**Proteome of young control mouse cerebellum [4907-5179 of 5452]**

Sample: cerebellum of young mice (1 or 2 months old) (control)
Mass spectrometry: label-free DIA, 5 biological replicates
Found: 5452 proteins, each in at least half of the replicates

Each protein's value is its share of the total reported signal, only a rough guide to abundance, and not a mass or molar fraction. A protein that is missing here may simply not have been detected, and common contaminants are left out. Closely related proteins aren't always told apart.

Uhrf2 – E3 ubiquitin-protein ligase UHRF2 [Q7TMI3]: 6.5 ppm
Dap – Death-associated protein 1 [Q91XC8]: 6.5 ppm
Tom1l1 – TOM1-like protein 1 [Q923U0]: 6.5 ppm
Pgcka1 – PDCD10 and GCKIII kinases-associated protein 1 [Q99K99]: 6.5 ppm
Grin2d – Glutamate receptor ionotropic, NMDA 2D [Q03391]: 6.5 ppm
Mavs – Mitochondrial antiviral-signaling protein [Q8VCF0]: 6.5 ppm
Nelfb – Negative elongation factor B [Q8C4Y3]: 6.5 ppm
Raf1 – RAF proto-oncogene serine/threonine-protein kinase [Q99N57]: 6.5 ppm
Foxk1 – Forkhead box protein K1 [P42128]: 6.5 ppm
Insr – Insulin receptor [P15208]: 6.5 ppm
Exd2 – Exonuclease 3'-5' domain-containing protein 2 [Q8VEG4]: 6.5 ppm
Krit1 – Krev interaction trapped protein 1 [Q6S5J6]: 6.4 ppm
Tnrc6c – Trinucleotide repeat-containing gene 6C protein [Q3UHC0]: 6.4 ppm
Kdm1a – Lysine-specific histone demethylase 1A [Q6ZQ88]: 6.4 ppm
Triobp – TRIO and F-actin-binding protein [Q99KW3]: 6.4 ppm
Elac1 – Zinc phosphodiesterase ELAC protein 1 [Q8VEB6]: 6.4 ppm
Gab1 – GRB2-associated-binding protein 1 [Q9QYY0]: 6.4 ppm
Gcc1 – GRIP and coiled-coil domain-containing protein 1 [Q9D4H2]: 6.4 ppm, found in 4 of 5
Tmem209 – Transmembrane protein 209 [Q8BRG8]: 6.4 ppm
Wdfy1 – WD repeat and FYVE domain-containing protein 1 [E9Q4P1]: 6.4 ppm
Ddx3y – ATP-dependent RNA helicase DDX3Y [Q62095]: 6.4 ppm
Srf – Serum response factor [Q9JM73]: 6.4 ppm
Mrpl19 – Large ribosomal subunit protein bL19m [Q9D338]: 6.4 ppm
Use1 – Vesicle transport protein USE1 [Q9CQ56]: 6.4 ppm
Znf385b – Zinc finger protein 385B [Q8BXJ8]: 6.4 ppm
Mertk – Tyrosine-protein kinase Mer [Q60805]: 6.3 ppm
Smarcb1 – SWI/SNF-related matrix-associated actin-dependent regulator of chromatin subfamily B member 1 [Q9Z0H3]: 6.3 ppm
Aspscr1 – Tether containing UBX domain for GLUT4 [Q8VBT9]: 6.3 ppm
Ttc17 – Tetratricopeptide repeat protein 17 [E9PVB5]: 6.3 ppm, found in 4 of 5
Maf1 – Repressor of RNA polymerase III transcription MAF1 homolog [Q9D0U6]: 6.3 ppm
Zbtb20 – Zinc finger and BTB domain-containing protein 20 [Q8K0L9]: 6.2 ppm
Dchs1 – Protocadherin-16 [E9PVD3]: 6.2 ppm
Pltp – Phospholipid transfer protein [P55065]: 6.2 ppm
Jpt2 – Jupiter microtubule associated homolog 2 [Q6PGH2]: 6.2 ppm
Ednrb – Endothelin receptor type B [P48302]: 6.2 ppm
Pdlim7 – PDZ and LIM domain protein 7 [Q3TJD7]: 6.1 ppm
Bmi1 – Polycomb complex protein BMI-1 [P25916]: 6.1 ppm
Tfap2a – Transcription factor AP-2-alpha [P34056]: 6.1 ppm
Yod1 – Ubiquitin thioesterase OTU1 [Q8CB27]: 6.1 ppm
Eif1ad – Probable RNA-binding protein EIF1AD [Q3THJ3]: 6.1 ppm
Dact3 – Dapper homolog 3 [Q0PHV7]: 6.1 ppm
Ttc3 – E3 ubiquitin-protein ligase TTC3 [O88196]: 6.1 ppm
Ano6 – Anoctamin-6 [Q6P9J9]: 6.1 ppm
Map3k4 – Mitogen-activated protein kinase kinase kinase 4 [O08648]: 6.1 ppm
Smc5 – Structural maintenance of chromosomes protein 5 [Q8CG46]: 6.1 ppm
Kcnj13 – Inward rectifier potassium channel 13 [P86046]: 6.1 ppm, found in 4 of 5
Otud4 – OTU domain-containing protein 4 [B2RRE7]: 6.1 ppm
Nrbf2 – Nuclear receptor-binding factor 2 [Q8VCQ3]: 6.1 ppm
Vps37c – Vacuolar protein sorting-associated protein 37C [Q8R105]: 6.1 ppm
Dglucy – D-glutamate cyclase, mitochondrial [Q8BH86]: 6.1 ppm
Maco1 – Macoilin [Q7TQE6]: 6 ppm
Tut7 – Terminal uridylyltransferase 7 [Q5BLK4]: 6 ppm
Retreg2 – Reticulophagy regulator 2 [Q6NS82]: 6 ppm, found in 4 of 5
Carnmt1 – Carnosine N-methyltransferase [Q80UY1]: 6 ppm
Unc5b – Netrin receptor UNC5B [Q8K1S3]: 6 ppm
Zfyve21 – Zinc finger FYVE domain-containing protein 21 [Q8VCM3]: 6 ppm
Dynlt1 – Dynein light chain Tctex-type 1 [P51807]: 6 ppm
Supv3l1 – ATP-dependent RNA helicase SUPV3L1, mitochondrial [Q80YD1]: 6 ppm
Spata2 – Spermatogenesis-associated protein 2 [Q8K004]: 6 ppm
Cpeb3 – Cytoplasmic polyadenylation element-binding protein 3 [Q7TN99]: 6 ppm
Ercc2 – General transcription and DNA repair factor IIH helicase subunit XPD [O08811]: 6 ppm
Micall1 – MICAL-like protein 1 [Q8BGT6]: 6 ppm
Pdcd11 – Protein RRP5 homolog [Q6NS46]: 6 ppm
Spta1 – Spectrin alpha chain, erythrocytic 1 [P08032]: 6 ppm
Rragb – Ras-related GTP-binding protein B [Q6NTA4]: 6 ppm
Dvl1 – Segment polarity protein dishevelled homolog DVL-1 [P51141]: 6 ppm
Zfpm2 – Zinc finger protein ZFPM2 [Q8CCH7]: 6 ppm
Arhgef18 – Rho guanine nucleotide exchange factor 18 [Q6P9R4]: 6 ppm
Ankrd13d – Ankyrin repeat domain-containing protein 13D [Q6PD24]: 6 ppm
Rangrf – Ran guanine nucleotide release factor [Q9JIB0]: 6 ppm, found in 4 of 5
Gjc2 – Gap junction gamma-2 protein [Q8BQU6]: 6 ppm
Tnrc6a – Trinucleotide repeat-containing gene 6A protein [Q3UHK8]: 6 ppm
Arih2 – E3 ubiquitin-protein ligase ARIH2 [Q9Z1K6]: 5.9 ppm
Cacnb1 – Voltage-dependent L-type calcium channel subunit beta-1 [Q8R3Z5]: 5.9 ppm
Dhcr7 – 7-dehydrocholesterol reductase [O88455]: 5.9 ppm
Oxnad1 – Oxidoreductase NAD-binding domain-containing protein 1 [Q8VE38]: 5.9 ppm
Med19 – Mediator of RNA polymerase II transcription subunit 19 [Q8C1S0]: 5.9 ppm
Znf536 – Zinc finger protein 536 [Q8K083]: 5.9 ppm
Atf2 – Cyclic AMP-dependent transcription factor ATF-2 [P16951]: 5.9 ppm
Crot – Peroxisomal carnitine O-octanoyltransferase [Q9DC50]: 5.8 ppm
Synpo – Synaptopodin [Q8CC35]: 5.8 ppm
Ptpn9 – Tyrosine-protein phosphatase non-receptor type 9 [O35239]: 5.8 ppm
Klhl11 – Kelch-like protein 11 [Q8CE33]: 5.8 ppm
Snx14 – Sorting nexin-14 [Q8BHY8]: 5.8 ppm
Itih4 – Inter alpha-trypsin inhibitor, heavy chain 4 [A6X935]: 5.8 ppm
Gatad1 – GATA zinc finger domain-containing protein 1 [Q920S3]: 5.8 ppm
Zfp91 – E3 ubiquitin-protein ligase ZFP91 [Q62511]: 5.8 ppm
Camta1 – Calmodulin-binding transcription activator 1 [A2A891]: 5.8 ppm
Mdga2 – MAM domain-containing glycosylphosphatidylinositol anchor protein 2 [P60755]: 5.8 ppm
Mib2 – E3 ubiquitin-protein ligase MIB2 [Q8R516]: 5.8 ppm
Robo2 – Roundabout homolog 2 [Q7TPD3]: 5.8 ppm
Ptprk – Receptor-type tyrosine-protein phosphatase kappa [P35822]: 5.8 ppm
Rpp25l – Ribonuclease P protein subunit p25-like protein [Q99JH1]: 5.8 ppm
Bcl9l – B-cell CLL/lymphoma 9-like protein [Q67FY2]: 5.7 ppm, found in 3 of 5
Aars2 – Alanine--tRNA ligase, mitochondrial [Q14CH7]: 5.7 ppm
Ctps2 – CTP synthase 2 [P70303]: 5.7 ppm
Xrn1 – 5'-3' exoribonuclease 1 [P97789]: 5.7 ppm
Khnyn – Protein KHNYN [Q80U38]: 5.7 ppm
Nfkb1 – Nuclear factor NF-kappa-B p105 subunit [P25799]: 5.7 ppm
Eif2s2 – Eukaryotic translation initiation factor 2 subunit 2 [Q99L45]: 5.7 ppm
Virma – Protein virilizer homolog [A2AIV2]: 5.6 ppm
Prpf18 – Pre-mRNA-splicing factor 18 [Q8BM39]: 5.6 ppm
Mthfsd – Methenyltetrahydrofolate synthase domain-containing protein [Q3URQ7]: 5.6 ppm
Dhx29 – ATP-dependent RNA helicase DHX29 [Q6PGC1]: 5.6 ppm
Smpdl3a – Cyclic GMP-AMP phosphodiesterase SMPDL3A [P70158]: 5.6 ppm
Dnajc10 – DnaJ homolog subfamily C member 10 [Q9DC23]: 5.6 ppm
Cacna1c – Voltage-dependent L-type calcium channel subunit alpha-1C [Q01815]: 5.6 ppm
Sdc4 – Syndecan-4 [O35988]: 5.6 ppm
Synm – Synemin [Q70IV5]: 5.6 ppm
Tdrp – Testis development-related protein [Q8C5P7]: 5.5 ppm
Pigu – GPI-anchor transamidase component PIGU [Q8K358]: 5.5 ppm
Kmt2b – Histone-lysine N-methyltransferase 2B [O08550]: 5.5 ppm
Soat1 – Sterol O-acyltransferase 1 [Q61263]: 5.5 ppm
Drp2 – Dystrophin-related protein 2 [Q05AA6]: 5.5 ppm, found in 3 of 5
Snx13 – Sorting nexin-13 [Q6PHS6]: 5.5 ppm
Stk17b – Serine/threonine-protein kinase 17B [Q8BG48]: 5.5 ppm, found in 4 of 5
Lgals3bp – Galectin-3-binding protein [Q07797]: 5.5 ppm
Tex10 – Testis-expressed protein 10 [Q3URQ0]: 5.5 ppm
Atxn1l – Ataxin-1-like [P0C7T6]: 5.5 ppm
Paxbp1 – PAX3- and PAX7-binding protein 1 [P58501]: 5.5 ppm
Lrch2 – Leucine-rich repeat and calponin homology domain-containing protein 2 [Q3UMG5]: 5.5 ppm
Sema4g – Semaphorin-4G [Q9WUH7]: 5.4 ppm
Ptcd1 – Pentatricopeptide repeat-containing protein 1, mitochondrial [Q8C2E4]: 5.4 ppm
Rmdn1 – Regulator of microtubule dynamics protein 1 [Q9DCV4]: 5.4 ppm
Acss3 – Acyl-CoA synthetase short-chain family member 3, mitochondrial [Q14DH7]: 5.4 ppm
Smg8 – Nonsense-mediated mRNA decay factor SMG8 [Q8VE18]: 5.4 ppm
Pex6 – Peroxisomal ATPase PEX6 [Q99LC9]: 5.4 ppm
Mrtfb – Myocardin-related transcription factor B [P59759]: 5.4 ppm
Q8K039 – Uncharacterized protein KIAA1143 homolog: 5.3 ppm
Lmcd1 – LIM and cysteine-rich domains protein 1 [Q8VEE1]: 5.3 ppm
Med8 – Mediator of RNA polymerase II transcription subunit 8 [Q9D7W5]: 5.3 ppm
Cct6b – T-complex protein 1 subunit zeta-2 [Q61390]: 5.3 ppm, found in 4 of 5
Parg – Poly(ADP-ribose) glycohydrolase [O88622]: 5.3 ppm
Setd1b – Histone-lysine N-methyltransferase SETD1B [Q8CFT2]: 5.3 ppm
Akap5 – A-kinase anchor protein 5 [D3YVF0]: 5.3 ppm
Slc35b2 – Adenosine 3'-phospho 5'-phosphosulfate transporter 1 [Q91ZN5]: 5.3 ppm
Pum3 – Pumilio homolog 3 [Q8BKS9]: 5.3 ppm
Vhl – von Hippel-Lindau disease tumor suppressor [P40338]: 5.3 ppm
Rexo4 – RNA exonuclease 4 [Q6PAQ4]: 5.2 ppm
Armh3 – Armadillo-like helical domain-containing protein 3 [Q6PD19]: 5.2 ppm, found in 3 of 5
Ythdc2 – 3'-5' RNA helicase YTHDC2 [B2RR83]: 5.2 ppm
Abca1 – Phospholipid-transporting ATPase ABCA1 [P41233]: 5.2 ppm
Ipcef1 – Interactor protein for cytohesin exchange factors 1 [Q5DU31]: 5.2 ppm
Chchd5 – Coiled-coil-helix-coiled-coil-helix domain-containing protein 5 [Q9CQP3]: 5.2 ppm
Hira – Protein HIRA [Q61666]: 5.2 ppm
Tp53bp2 – Apoptosis-stimulating of p53 protein 2 [Q8CG79]: 5.2 ppm
Abca5 – Cholesterol transporter ABCA5 [Q8K448]: 5.2 ppm
Ikbkg – NF-kappa-B essential modulator [O88522]: 5.1 ppm
Stau2 – Double-stranded RNA-binding protein Staufen homolog 2 [Q8CJ67]: 5.1 ppm
Kcnj16 – Inward rectifier potassium channel 16 [Q9Z307]: 5.1 ppm
Rhbdf1 – Inactive rhomboid protein 1 [Q6PIX5]: 5.1 ppm
Klf13 – Krueppel-like factor 13 [Q9JJZ6]: 5.1 ppm
Zbtb7a – Zinc finger and BTB domain-containing protein 7A [O88939]: 5.1 ppm
Atl3 – Atlastin-3 [Q91YH5]: 5.1 ppm
Rbms1 – RNA-binding motif, single-stranded-interacting protein 1 [Q91W59]: 5 ppm, found in 4 of 5
Trim62 – E3 ubiquitin-protein ligase TRIM62 [Q80V85]: 5 ppm
Zhx3 – Zinc fingers and homeoboxes protein 3 [Q8C0Q2]: 5 ppm
Wwc2 – Protein WWC2 [Q6NXJ0]: 5 ppm
Irgm1 – Immunity-related GTPase family M protein 1 [Q60766]: 5 ppm
Man1b1 – Endoplasmic reticulum mannosyl-oligosaccharide 1,2-alpha-mannosidase [A2AJ15]: 5 ppm
Wdr18 – WD repeat-containing protein 18 [Q4VBE8]: 5 ppm
Fnbp1l – Formin-binding protein 1-like [Q8K012]: 5 ppm
Ca1 – Carbonic anhydrase 1 [P13634]: 4.9 ppm
Plg – Plasminogen [P20918]: 4.9 ppm
Nck2 – Cytoplasmic protein NCK2 [O55033]: 4.9 ppm
Dcaf1 – DDB1- and CUL4-associated factor 1 [Q80TR8]: 4.9 ppm
Kmt2d – Histone-lysine N-methyltransferase 2D [Q6PDK2]: 4.9 ppm
Gclm – Glutamate--cysteine ligase regulatory subunit [O09172]: 4.9 ppm
Zcchc24 – Zinc finger CCHC domain-containing protein 24 [B2RVL6]: 4.9 ppm, found in 3 of 5
Npc2 – NPC intracellular cholesterol transporter 2 [Q9Z0J0]: 4.9 ppm
Srpk1 – SRSF protein kinase 1 [O70551]: 4.9 ppm
Tgfbrap1 – Transforming growth factor-beta receptor-associated protein 1 [Q3UR70]: 4.9 ppm
Fgd3 – FYVE, RhoGEF and PH domain-containing protein 3 [O88842]: 4.8 ppm
Nexn – Nexilin [Q7TPW1]: 4.8 ppm
Slc25a32 – Solute carrier family 25 member 32 [Q8BMG8]: 4.8 ppm, found in 4 of 5
Acan – Aggrecan core protein [Q61282]: 4.8 ppm
Cuta – Protein CutA [Q9CQ89]: 4.8 ppm
Fa2h – Fatty acid 2-hydroxylase [Q5MPP0]: 4.8 ppm
Kgd4 – Alpha-ketoglutarate dehydrogenase component 4 [Q9CQX8]: 4.8 ppm
Mrc1 – Macrophage mannose receptor 1 [Q61830]: 4.8 ppm
Pelp1 – Proline-, glutamic acid- and leucine-rich protein 1 [Q9DBD5]: 4.8 ppm
Fam120b – Constitutive coactivator of peroxisome proliferator-activated receptor gamma [Q6RI63]: 4.8 ppm
Dcun1d3 – DCN1-like protein 3 [Q8K0V2]: 4.8 ppm
Sdhaf1 – Succinate dehydrogenase assembly factor 1, mitochondrial [Q3U276]: 4.8 ppm
Nadk – NAD kinase [P58058]: 4.8 ppm
Cpeb4 – Cytoplasmic polyadenylation element-binding protein 4 [Q7TN98]: 4.8 ppm
Gabra2 – Gamma-aminobutyric acid receptor subunit alpha-2 [P26048]: 4.7 ppm
Zrsr2-ps1 – U2 small nuclear ribonucleoprotein auxiliary factor 35 kDa subunit-related protein 2-like [Q64707]: 4.7 ppm
Rell1 – RELT-like protein 1 [Q8K2J7]: 4.7 ppm
Usp25 – Ubiquitin carboxyl-terminal hydrolase 25 [P57080]: 4.7 ppm
Rai1 – Retinoic acid-induced protein 1 [Q61818]: 4.7 ppm
Ptpre – Receptor-type tyrosine-protein phosphatase epsilon [P49446]: 4.7 ppm
Psmg3 – Proteasome assembly chaperone 3 [Q9CZH3]: 4.7 ppm
Galm – Galactose mutarotase [Q8K157]: 4.7 ppm
Ddx52 – Probable ATP-dependent RNA helicase DDX52 [Q8K301]: 4.7 ppm
Samd1 – Sterile alpha motif domain-containing protein 1 [D3YXK1]: 4.7 ppm
Med15 – Mediator of RNA polymerase II transcription subunit 15 [Q924H2]: 4.7 ppm
Sall2 – Sal-like protein 2 [Q9QX96]: 4.7 ppm
Nek4 – Serine/threonine-protein kinase Nek4 [Q9Z1J2]: 4.7 ppm
Rhod – Rho-related GTP-binding protein RhoD [P97348]: 4.6 ppm
Acyp1 – Acylphosphatase-1 [P56376]: 4.6 ppm
Esf1 – ESF1 homolog [Q3V1V3]: 4.6 ppm
mt-Nd2 – NADH-ubiquinone oxidoreductase chain 2 [P03893]: 4.6 ppm
Rpa3 – Replication protein A 14 kDa subunit [Q9CQ71]: 4.6 ppm, found in 4 of 5
St8sia5 – Alpha-2,8-sialyltransferase 8E [P70126]: 4.6 ppm
Trmt1l – tRNA (guanine(27)-N(2))-dimethyltransferase [A2RSY6]: 4.6 ppm
Sorbs3 – Vinexin [Q9R1Z8]: 4.6 ppm
Cldn10 – Claudin-10 [Q9Z0S6]: 4.6 ppm
Fv1 – Friend virus susceptibility protein 1 [P70213]: 4.6 ppm
Tmem175 – Endosomal/lysosomal proton channel TMEM175 [Q9CXY1]: 4.6 ppm
Bicd2 – Protein bicaudal D homolog 2 [Q921C5]: 4.5 ppm
Hirip3 – HIRA-interacting protein 3 [Q8BLH7]: 4.5 ppm
Ankrd27 – Ankyrin repeat domain-containing protein 27 [Q3UMR0]: 4.5 ppm
Ddx56 – Probable ATP-dependent RNA helicase DDX56 [Q9D0R4]: 4.5 ppm
Lmbrd2 – G-protein coupled receptor-associated protein LMBRD2 [Q8C561]: 4.5 ppm
Med22 – Mediator of RNA polymerase II transcription subunit 22 [Q62276]: 4.5 ppm
Wsb2 – WD repeat and SOCS box-containing protein 2 [O54929]: 4.5 ppm
Dab2 – Disabled homolog 2 [P98078]: 4.5 ppm
Arl1 – ADP-ribosylation factor-like protein 1 [P61211]: 4.5 ppm
Dnajc16 – DnaJ homolog subfamily C member 16 [Q80TN4]: 4.5 ppm
Q91WD4 – UPF0415 protein C7orf25 homolog: 4.5 ppm
Ankrd49 – Ankyrin repeat domain-containing protein 49 [Q8VE42]: 4.5 ppm
Ptprn – Receptor-type tyrosine-protein phosphatase-like N [Q60673]: 4.5 ppm
Chic2 – Cysteine-rich hydrophobic domain-containing protein 2 [Q9D9G3]: 4.4 ppm
Serpina1e – Alpha-1-antitrypsin 1-5 [Q00898]: 4.4 ppm
Frmpd4 – FERM and PDZ domain-containing protein 4 [A2AFR3]: 4.4 ppm
Pex3 – Peroxisomal biogenesis factor 3 [Q9QXY9]: 4.4 ppm
Slc12a4 – Solute carrier family 12 member 4 [Q9JIS8]: 4.4 ppm
Ythdf2 – YTH domain-containing family protein 2 [Q91YT7]: 4.4 ppm
Garem1 – GRB2-associated and regulator of MAPK protein [Q3UFT3]: 4.3 ppm
Slu7 – Pre-mRNA-splicing factor SLU7 [Q8BHJ9]: 4.3 ppm
Gtf2f2 – General transcription factor IIF subunit 2 [Q8R0A0]: 4.3 ppm
Abca9 – ATP-binding cassette sub-family A member 9 [Q8K449]: 4.3 ppm
Wapl – Wings apart-like protein homolog [Q65Z40]: 4.3 ppm
Sec61a2 – Protein transport protein Sec61 subunit alpha isoform 2 [Q9JLR1]: 4.3 ppm
Uap1 – UDP-N-acetylhexosamine pyrophosphorylase [Q91YN5]: 4.3 ppm
Nol8 – Nucleolar protein 8 [Q3UHX0]: 4.2 ppm
Mid2 – Probable E3 ubiquitin-protein ligase MID2 [Q9QUS6]: 4.2 ppm
Wdr73 – Integrator complex assembly factor WDR73 [Q9CWR1]: 4.2 ppm
Akirin2 – Akirin-2 [B1AXD8]: 4.2 ppm
Zmym3 – Zinc finger MYM-type protein 3 [Q9JLM4]: 4.2 ppm
Isg20l2 – Interferon-stimulated 20 kDa exonuclease-like 2 [Q3U1G5]: 4.2 ppm
Wdr45 – WD repeat domain phosphoinositide-interacting protein 4 [Q91VM3]: 4.2 ppm
Arl5a – ADP-ribosylation factor-like protein 5A [Q80ZU0]: 4.2 ppm
Smim12 – Small integral membrane protein 12 [Q78RX3]: 4.2 ppm
Znf622 – Cytoplasmic 60S subunit biogenesis factor ZNF622 [Q91VY9]: 4.1 ppm
Cnbp – CCHC-type zinc finger nucleic acid binding protein [P53996]: 4.1 ppm
Cwc27 – Spliceosome-associated protein CWC27 homolog [Q3TKY6]: 4.1 ppm
Morf4l2 – Mortality factor 4-like protein 2 [Q9R0Q4]: 4.1 ppm
Dnajb6 – DnaJ homolog subfamily B member 6 [O54946]: 4.1 ppm
Kat5 – Histone acetyltransferase KAT5 [Q8CHK4]: 4.1 ppm
Evi5 – Ecotropic viral integration site 5 protein [P97366]: 4.1 ppm
Fut11 – GDP-fucose protein O-fucosyltransferase 4 [Q8BHC9]: 4.1 ppm
Jakmip1 – Janus kinase and microtubule-interacting protein 1 [Q8BVL9]: 4.1 ppm
Tcaf1 – TRPM8 channel-associated factor 1 [Q8BNE1]: 4.1 ppm
Cacnb2 – Voltage-dependent L-type calcium channel subunit beta-2 [Q8CC27]: 4.1 ppm, found in 4 of 5
Nfic – Nuclear factor 1 C-type [P70255]: 4 ppm
Clcc1 – Chloride channel CLIC-like protein 1 [Q99LI2]: 4 ppm
Limk1 – LIM domain kinase 1 [P53668]: 4 ppm
Prdm8 – PR domain zinc finger protein 8 [Q8BZ97]: 4 ppm
Pkd2 – Polycystin-2 [O35245]: 4 ppm
Xpo6 – Exportin-6 [Q924Z6]: 4 ppm
Dock11 – Dedicator of cytokinesis protein 11 [A2AF47]: 3.9 ppm
Nicn1 – Nicolin-1 [Q9CQM0]: 3.9 ppm
Ptrhd1 – Putative peptidyl-tRNA hydrolase PTRHD1 [D3Z4S3]: 3.9 ppm
Mxra8 – Matrix remodeling-associated protein 8 [Q9DBV4]: 3.9 ppm
Scn8a – Sodium channel protein type 8 subunit alpha [Q9WTU3]: 3.9 ppm
Gnpat – Dihydroxyacetone phosphate acyltransferase [P98192]: 3.9 ppm
Mcl1 – Induced myeloid leukemia cell differentiation protein Mcl-1 homolog [P97287]: 3.9 ppm
Ehmt1 – Histone-lysine N-methyltransferase EHMT1 [Q5DW34]: 3.9 ppm
Rab3ip – Rab-3A-interacting protein [Q68EF0]: 3.9 ppm
Myo1e – Unconventional myosin-Ie [E9Q634]: 3.9 ppm, found in 4 of 5
Rfx3 – Transcription factor RFX3 [P48381]: 3.8 ppm